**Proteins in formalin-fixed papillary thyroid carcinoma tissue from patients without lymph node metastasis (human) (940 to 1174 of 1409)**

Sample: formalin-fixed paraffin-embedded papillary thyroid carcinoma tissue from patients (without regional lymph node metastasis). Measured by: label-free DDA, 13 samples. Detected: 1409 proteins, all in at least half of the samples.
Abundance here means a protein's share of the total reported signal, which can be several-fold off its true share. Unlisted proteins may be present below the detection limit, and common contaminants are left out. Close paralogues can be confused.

rank	gene	protein_id	description	abundance (%)	found_in
940	PSMD4	P55036	26S proteasome non-ATPase regulatory subunit 4	0.013	12/13
941	FGB	P02675	Fibrinogen beta chain	0.013	11/13
942	CNN2	Q99439	Calponin-2	0.013	10/13
943	NAP1L4	Q99733	Nucleosome assembly protein 1-like 4	0.013	11/13
944	MAPK3	P27361	Mitogen-activated protein kinase 3	0.013	12/13
945	ABHD11	Q8NFV4	sn-1-specific diacylglycerol lipase ABHD11	0.013	11/13
946	ERO1A	Q96HE7	ERO1-like protein alpha	0.013	12/13
947	ESD	P10768	S-formylglutathione hydrolase	0.013	7/13
948	CAVIN1	Q6NZI2	Caveolae-associated protein 1	0.013	12/13
949	NME3	Q13232	Nucleoside diphosphate kinase 3	0.013	9/13
950	FUS	P35637	RNA-binding protein FUS	0.013	10/13
951	LONP1	P36776	Lon protease homolog, mitochondrial	0.013	13/13
952	ADD1	P35611	Alpha-adducin	0.013	13/13
953	GET3	O43681	ATPase GET3	0.013	13/13
954	LSM8	O95777	U6 snRNA-associated Sm-like protein LSm8	0.013	10/13
955	PLPBP	O94903	Pyridoxal phosphate homeostasis protein	0.013	11/13
956	RPS10	P46783	Small ribosomal subunit protein eS10	0.013	11/13
957	RBM14	Q96PK6	RNA-binding protein 14	0.013	13/13
958	HNRNPH2	P55795	Heterogeneous nuclear ribonucleoprotein H2	0.013	12/13
959	MCCC2	Q9HCC0	Methylcrotonoyl-CoA carboxylase beta chain, mitochondrial	0.013	11/13
960	SF3B3	Q15393	Splicing factor 3B subunit 3	0.013	11/13
961	VAPA	Q9P0L0	Vesicle-associated membrane protein-associated protein A	0.013	11/13
962	LEMD2	Q8NC56	LEM domain-containing protein 2	0.013	13/13
963	RPL17	P18621	Large ribosomal subunit protein uL22	0.013	12/13
964	GPD1L	Q8N335	Glycerol-3-phosphate dehydrogenase 1-like protein	0.013	12/13
965	SELENOH	Q8IZQ5	Selenoprotein H	0.013	11/13
966	CST3	P01034	Cystatin-C	0.013	7/13
967	ELOB	Q15370	Elongin-B	0.013	8/13
968	SDHB	P21912	Succinate dehydrogenase [ubiquinone] iron-sulfur subunit, mitochondrial	0.013	9/13
969	AARS1	P49588	Alanine--tRNA ligase, cytoplasmic	0.012	13/13
970	SNRPE	P62304	Small nuclear ribonucleoprotein E	0.012	12/13
971	IDH3A	P50213	Isocitrate dehydrogenase [NAD] subunit alpha, mitochondrial	0.012	11/13
972	TBCA	O75347	Tubulin-specific chaperone A	0.012	9/13
973	GDI1	P31150	Rab GDP dissociation inhibitor alpha	0.012	13/13
974	SNRPF	P62306	Small nuclear ribonucleoprotein F	0.012	13/13
975	CD47	Q08722	Leukocyte surface antigen CD47	0.012	11/13
976	CHCHD2/CHCHD2P9	Q9Y6H1	Coiled-coil-helix-coiled-coil-helix domain-containing protein 2	0.012	8/13
977	SARS1	P49591	Serine--tRNA ligase, cytoplasmic	0.012	9/13
978	GLIPR2	Q9H4G4	Golgi-associated plant pathogenesis-related protein 1	0.012	13/13
979	LHPP	Q9H008	Phospholysine phosphohistidine inorganic pyrophosphate phosphatase	0.012	7/13
980	DDX3X/DDX3Y	O00571	ATP-dependent RNA helicase DDX3X	0.012	13/13
981	LETM1	O95202	Mitochondrial proton/calcium exchanger protein	0.012	12/13
982	DSP	P15924	Desmoplakin	0.012	13/13
983	SSB	P05455	Lupus La protein	0.012	11/13
984	TOMM70	O94826	Mitochondrial import receptor subunit TOM70	0.012	9/13
985	ACTN1	P12814	Alpha-actinin-1	0.012	13/13
986	PCCB	P05166	Propionyl-CoA carboxylase beta chain, mitochondrial	0.012	11/13
987	EIF3L	Q9Y262	Eukaryotic translation initiation factor 3 subunit L	0.012	12/13
988	PSMB5	P28074	Proteasome subunit beta type-5	0.012	12/13
989	SLIRP	Q9GZT3	SRA stem-loop-interacting RNA-binding protein, mitochondrial	0.012	10/13
990	RAB21	Q9UL25	Ras-related protein Rab-21	0.012	7/13
991	HBG1	P69891	Hemoglobin subunit gamma-1	0.012	9/13
992	CYFIP1	Q7L576	Cytoplasmic FMR1-interacting protein 1	0.012	10/13
993	LPP	Q93052	Lipoma-preferred partner	0.012	13/13
994	KYAT3	Q6YP21	Kynurenine--oxoglutarate transaminase 3	0.012	10/13
995	CD44	P16070	CD44 antigen	0.012	11/13
996	VPS26A	O75436	Vacuolar protein sorting-associated protein 26A	0.012	11/13
997	CHMP2A	O43633	Charged multivesicular body protein 2a	0.012	8/13
998	IMPDH2	P12268	Inosine-5'-monophosphate dehydrogenase 2	0.012	9/13
999	MBNL1	Q9NR56	Muscleblind-like protein 1	0.012	7/13
1000	ATP6V1E1	P36543	V-type proton ATPase subunit E 1	0.012	12/13
1001	SEC24C	P53992	Protein transport protein Sec24C	0.012	12/13
1002	VAMP8	Q9BV40	Vesicle-associated membrane protein 8	0.012	10/13
1003	PRKAR1A	P10644	cAMP-dependent protein kinase type I-alpha regulatory subunit	0.012	10/13
1004	GMPPA	Q96IJ6	Mannose-1-phosphate guanylyltransferase regulatory subunit alpha	0.012	10/13
1005	ACADS	P16219	Short-chain specific acyl-CoA dehydrogenase, mitochondrial	0.012	12/13
1006	LMAN2	Q12907	Vesicular integral-membrane protein VIP36	0.012	9/13
1007	PSMC3	P17980	26S proteasome regulatory subunit 6A	0.012	11/13
1008	MAP1S	Q66K74	Microtubule-associated protein 1S	0.012	10/13
1009	NSF	P46459	Vesicle-fusing ATPase	0.012	13/13
1010	ICAM1	P05362	Intercellular adhesion molecule 1	0.012	9/13
1011	PPP1R7	Q15435	Protein phosphatase 1 regulatory subunit 7	0.011	10/13
1012	CCAR2	Q8N163	Cell cycle and apoptosis regulator protein 2	0.011	11/13
1013	PYCARD	Q9ULZ3	Apoptosis-associated speck-like protein containing a CARD	0.011	10/13
1014	PFDN2	Q9UHV9	Prefoldin subunit 2	0.011	11/13
1015	NDUFB4	O95168	NADH dehydrogenase [ubiquinone] 1 beta subcomplex subunit 4	0.011	9/13
1016	CAVIN3	Q969G5	Caveolae-associated protein 3	0.011	11/13
1017	APOL2	Q9BQE5	Apolipoprotein L2	0.011	10/13
1018	PSMC1	P62191	26S proteasome regulatory subunit 4	0.011	8/13
1019	SACM1L	Q9NTJ5	Phosphatidylinositol-3-phosphatase SAC1	0.011	13/13
1020	CFB	P00751	Complement factor B	0.011	11/13
1021	HUWE1	Q7Z6Z7	E3 ubiquitin-protein ligase HUWE1	0.011	12/13
1022	DHX15	O43143	ATP-dependent RNA helicase DHX15	0.011	11/13
1023	ATP6V1G1	O75348	V-type proton ATPase subunit G 1	0.011	12/13
1024	NAXE	Q8NCW5	NAD(P)H-hydrate epimerase	0.011	8/13
1025	RAB13	P51153	Ras-related protein Rab-13	0.011	10/13
1026	EIF3K	Q9UBQ5	Eukaryotic translation initiation factor 3 subunit K	0.011	12/13
1027	HSPA4	P34932	Heat shock 70 kDa protein 4	0.011	13/13
1028	ACOT9	Q9Y305	Acyl-coenzyme A thioesterase 9, mitochondrial	0.011	11/13
1029	SF3A3	Q12874	Splicing factor 3A subunit 3	0.011	9/13
1030	RBBP4	Q09028	Histone-binding protein RBBP4	0.011	7/13
1031	NID2	Q14112	Nidogen-2	0.011	11/13
1032	UBE2K	P61086	Ubiquitin-conjugating enzyme E2 K	0.011	11/13
1033	RAB8A	P61006	Ras-related protein Rab-8A	0.011	13/13
1034	HEBP2	Q9Y5Z4	Heme-binding protein 2	0.011	12/13
1035	CTSS	P25774	Cathepsin S	0.011	11/13
1036	PTPN6	P29350	Tyrosine-protein phosphatase non-receptor type 6	0.011	9/13
1037	RPA3	P35244	Replication protein A 14 kDa subunit	0.011	13/13
1038	MOGS	Q13724	Mannosyl-oligosaccharide glucosidase	0.011	10/13
1039	CFL2	Q9Y281	Cofilin-2	0.011	8/13
1040	TMEM43	Q9BTV4	Transmembrane protein 43	0.011	9/13
1041	GYG1	P46976	Glycogenin-1	0.011	10/13
1042	PSMD13	Q9UNM6	26S proteasome non-ATPase regulatory subunit 13	0.011	10/13
1043	S100A9	P06702	Protein S100-A9	0.011	10/13
1044	GBP1	P32455	Guanylate-binding protein 1	0.011	9/13
1045	STMN1	P16949	Stathmin	0.011	7/13
1046	HEXA	P06865	Beta-hexosaminidase subunit alpha	0.011	10/13
1047	FUBP3	Q96I24	Far upstream element-binding protein 3	0.011	10/13
1048	GLS	O94925	Glutaminase kidney isoform, mitochondrial	0.011	8/13
1049	PYM1	Q9BRP8	Partner of Y14 and mago	0.011	13/13
1050	COL18A1	P39060	Collagen alpha-1(XVIII) chain	0.011	9/13
1051	TWF1	Q12792	Twinfilin-1	0.011	12/13
1052	HCFC1	P51610	Host cell factor 1	0.011	11/13
1053	FAM120A	Q9NZB2	Constitutive coactivator of PPAR-gamma-like protein 1	0.011	12/13
1054	DCPS	Q96C86	m7GpppX diphosphatase	0.011	9/13
1055	YAP1	P46937	Transcriptional coactivator YAP1	0.011	9/13
1056	CP	P00450	Ceruloplasmin	0.011	7/13
1057	SUMF2	Q8NBJ7	Inactive C-alpha-formylglycine-generating enzyme 2	0.01	13/13
1058	HSD17B12	Q53GQ0	Very-long-chain 3-oxoacyl-CoA reductase	0.01	10/13
1059	HNRNPUL1	Q9BUJ2	Heterogeneous nuclear ribonucleoprotein U-like protein 1	0.01	10/13
1060	GUK1	Q16774	Guanylate kinase	0.01	12/13
1061	AP2M1	Q96CW1	AP-2 complex subunit mu	0.01	11/13
1062	ZYX	Q15942	Zyxin	0.01	11/13
1063	CPT2	P23786	Carnitine O-palmitoyltransferase 2, mitochondrial	0.01	11/13
1064	UBQLN2	Q9UHD9	Ubiquilin-2	0.01	7/13
1065	EIF5A/EIF5AL1	P63241	Eukaryotic translation initiation factor 5A-1	0.01	10/13
1066	GALK1	P51570	Galactokinase	0.01	11/13
1067	CBR4	Q8N4T8	3-oxoacyl-[acyl-carrier-protein] reductase	0.01	9/13
1068	ANK3	Q12955	Ankyrin-3	0.01	11/13
1069	NDUFV1	P49821	NADH dehydrogenase [ubiquinone] flavoprotein 1, mitochondrial	0.01	7/13
1070	H2BC11/H2BC21/H2BC3	P06899	Histone H2B type 1-J	0.01	7/13
1071	ACLY	P53396	ATP-citrate synthase	0.01	12/13
1072	AP2A1	O95782	AP-2 complex subunit alpha-1	0.01	12/13
1073	A2M	P01023	Alpha-2-macroglobulin	0.01	13/13
1074	CAMK2D/CAMK2B	Q13557	Calcium/calmodulin-dependent protein kinase type II subunit delta	0.01	11/13
1075	MAT2B	Q9NZL9	Methionine adenosyltransferase 2 subunit beta	0.01	10/13
1076	PML	P29590	Protein PML	0.01	11/13
1077	NUDT21	O43809	Cleavage and polyadenylation specificity factor subunit 5	0.01	8/13
1078	ATP5PF	P18859	ATP synthase peripheral stalk subunit F6, mitochondrial	0.01	10/13
1079	EHD1	Q9H4M9	EH domain-containing protein 1	0.01	12/13
1080	NUDT5	Q9UKK9	ADP-sugar pyrophosphatase	0.01	11/13
1081	NRAS/KRAS/HRAS	P01111	GTPase NRas	0.01	10/13
1082	IARS2	Q9NSE4	Isoleucine--tRNA ligase, mitochondrial	0.01	10/13
1083	SERPINB9	P50453	Serpin B9	0.0099	11/13
1084	EIF4G1	Q04637	Eukaryotic translation initiation factor 4 gamma 1	0.0099	12/13
1085	PGAM5	Q96HS1	Serine/threonine-protein phosphatase PGAM5, mitochondrial	0.0099	10/13
1086	NAPRT	Q6XQN6	Nicotinate phosphoribosyltransferase	0.0099	10/13
1087	JCHAIN	P01591	Immunoglobulin J chain	0.0098	10/13
1088	ADIRF	Q15847	Adipogenesis regulatory factor	0.0098	10/13
1089	PPP1CA	P62136	Serine/threonine-protein phosphatase PP1-alpha catalytic subunit	0.0098	8/13
1090	AP3B1	O00203	AP-3 complex subunit beta-1	0.0098	11/13
1091	TMA7/TMA7B	Q9Y2S6	Translation machinery-associated protein 7	0.0098	7/13
1092	BLOC1S2	Q6QNY1	Biogenesis of lysosome-related organelles complex 1 subunit 2	0.0098	11/13
1093	MAL2	Q969L2	Protein MAL2	0.0097	11/13
1094	TSN	Q15631	Translin	0.0097	9/13
1095	RAD23A	P54725	UV excision repair protein RAD23 homolog A	0.0097	10/13
1096	PRPSAP2	O60256	Phosphoribosyl pyrophosphate synthase-associated protein 2	0.0097	10/13
1097	ANXA9	O76027	Annexin A9	0.0097	7/13
1098	TUBB6	Q9BUF5	Tubulin beta-6 chain	0.0097	9/13
1099	CPPED1	Q9BRF8	Serine/threonine-protein phosphatase CPPED1	0.0096	8/13
1100	TAP2	Q03519	Antigen peptide transporter 2	0.0096	9/13
1101	GALM	Q96C23	Galactose mutarotase	0.0096	8/13
1102	APOD	P05090	Apolipoprotein D	0.0096	9/13
1103	REEP5	Q00765	Receptor expression-enhancing protein 5	0.0095	9/13
1104	BPNT1	O95861	3'(2'),5'-bisphosphate nucleotidase 1	0.0095	12/13
1105	PEPD	P12955	Xaa-Pro dipeptidase	0.0095	9/13
1106	CISD2	Q8N5K1	CDGSH iron-sulfur domain-containing protein 2	0.0095	8/13
1107	XPNPEP1	Q9NQW7	Xaa-Pro aminopeptidase 1	0.0095	10/13
1108	TST	Q16762	Thiosulfate sulfurtransferase	0.0095	9/13
1109	SRP14	P37108	Signal recognition particle 14 kDa protein	0.0094	8/13
1110	ASL	P04424	Argininosuccinate lyase	0.0094	12/13
1111	RAB27A	P51159	Ras-related protein Rab-27A	0.0094	9/13
1112	PDHX	O00330	Pyruvate dehydrogenase protein X component, mitochondrial	0.0094	9/13
1113	DAZAP1	Q96EP5	DAZ-associated protein 1	0.0094	11/13
1114	PCNP	Q8WW12	PEST proteolytic signal-containing nuclear protein	0.0094	10/13
1115	PCCA	P05165	Propionyl-CoA carboxylase alpha chain, mitochondrial	0.0093	11/13
1116	COL15A1	P39059	Collagen alpha-1(XV) chain	0.0093	10/13
1117	RALB	P11234	Ras-related protein Ral-B	0.0093	8/13
1118	TBL2	Q9Y4P3	Transducin beta-like protein 2	0.0092	10/13
1119	PAK2	Q13177	Serine/threonine-protein kinase PAK 2	0.0092	10/13
1120	PDLIM5	Q96HC4	PDZ and LIM domain protein 5	0.0092	10/13
1121	IQGAP2	Q13576	Ras GTPase-activating-like protein IQGAP2	0.0091	8/13
1122	NUDC	Q9Y266	Nuclear migration protein nudC	0.0091	8/13
1123	COPS4	Q9BT78	COP9 signalosome complex subunit 4	0.0091	11/13
1124	CHMP4B	Q9H444	Charged multivesicular body protein 4b	0.0091	8/13
1125	EIF3H	O15372	Eukaryotic translation initiation factor 3 subunit H	0.009	10/13
1126	UGDH	O60701	UDP-glucose 6-dehydrogenase	0.009	12/13
1127	AGR2	O95994	Anterior gradient protein 2 homolog	0.009	7/13
1128	LARS1	Q9P2J5	Leucine--tRNA ligase, cytoplasmic	0.009	11/13
1129	PRCP	P42785	Lysosomal Pro-X carboxypeptidase	0.009	8/13
1130	EML4	Q9HC35	Echinoderm microtubule-associated protein-like 4	0.009	11/13
1131	CPNE1	Q99829	Copine-1	0.009	10/13
1132	HNRNPA0	Q13151	Heterogeneous nuclear ribonucleoprotein A0	0.009	11/13
1133	LANCL1	O43813	Glutathione S-transferase LANCL1	0.009	9/13
1134	OTUB1	Q96FW1	Ubiquitin thioesterase OTUB1	0.009	8/13
1135	ADD3	Q9UEY8	Gamma-adducin	0.009	13/13
1136	PABPC4	Q13310	Polyadenylate-binding protein 4	0.0089	10/13
1137	NMT1	P30419	Glycylpeptide N-tetradecanoyltransferase 1	0.0089	9/13
1138	NAXD	Q8IW45	ATP-dependent (S)-NAD(P)H-hydrate dehydratase	0.0089	12/13
1139	MTCH1	Q9NZJ7	Mitochondrial carrier homolog 1	0.0089	7/13
1140	MYH10	P35580	Myosin-10	0.0089	13/13
1141	DYNC1LI2	O43237	Cytoplasmic dynein 1 light intermediate chain 2	0.0088	12/13
1142	SRRM2	Q9UQ35	Serine/arginine repetitive matrix protein 2	0.0088	12/13
1143	FLOT1	O75955	Flotillin-1	0.0088	12/13
1144	ABHD10	Q9NUJ1	Palmitoyl-protein thioesterase ABHD10, mitochondrial	0.0088	9/13
1145	TIMM9	Q9Y5J7	Mitochondrial import inner membrane translocase subunit Tim9	0.0087	11/13
1146	SF3B4	Q15427	Splicing factor 3B subunit 4	0.0087	10/13
1147	BUB3	O43684	Mitotic checkpoint protein BUB3	0.0087	11/13
1148	THBS1	P07996	Thrombospondin-1	0.0087	8/13
1149	EIF4A1	P60842	Eukaryotic initiation factor 4A-I	0.0087	7/13
1150	GCN1	Q92616	Stalled ribosome sensor GCN1	0.0086	12/13
1151	DDX1	Q92499	ATP-dependent RNA helicase DDX1	0.0086	9/13
1152	ITGA1	P56199	Integrin alpha-1	0.0086	11/13
1153	DCTN1	Q14203	Dynactin subunit 1	0.0086	10/13
1154	GCDH	Q92947	Glutaryl-CoA dehydrogenase, mitochondrial	0.0086	10/13
1155	ADPRS	Q9NX46	ADP-ribosylhydrolase ARH3	0.0085	9/13
1156	TIMM13	Q9Y5L4	Mitochondrial import inner membrane translocase subunit Tim13	0.0085	9/13
1157	ITIH4	Q14624	Inter-alpha-trypsin inhibitor heavy chain H4	0.0085	10/13
1158	CYRIB	Q9NUQ9	CYFIP-related Rac1 interactor B	0.0084	11/13
1159	UCHL3	P15374	Ubiquitin carboxyl-terminal hydrolase isozyme L3	0.0084	8/13
1160	TMEM205	Q6UW68	Transmembrane protein 205	0.0084	7/13
1161	GNG5	P63218	Guanine nucleotide-binding protein G(I)/G(S)/G(O) subunit gamma-5	0.0084	12/13
1162	DGLUCY	Q7Z3D6	D-glutamate cyclase, mitochondrial	0.0083	9/13
1163	PDLIM4	P50479	PDZ and LIM domain protein 4	0.0083	8/13
1164	GTF2I	P78347	General transcription factor II-I	0.0083	10/13
1165	ACP1	P24666	Low molecular weight phosphotyrosine protein phosphatase	0.0083	8/13
1166	APOC3	P02656	Apolipoprotein C-III	0.0083	7/13
1167	DCTN3	O75935	Dynactin subunit 3	0.0082	12/13
1168	ASPN	Q9BXN1	Asporin	0.0082	11/13
1169	ARFIP1	P53367	Arfaptin-1	0.0082	9/13
1170	SYNGR2	O43760	Synaptogyrin-2	0.0082	11/13
1171	MAST3	O60307	Microtubule-associated serine/threonine-protein kinase 3	0.0082	9/13
1172	PFDN1	O60925	Prefoldin subunit 1	0.0082	9/13
1173	GNA11	P29992	Guanine nucleotide-binding protein subunit alpha-11	0.0082	9/13
1174	CDIPT	O14735	CDP-diacylglycerol--inositol 3-phosphatidyltransferase	0.0081	8/13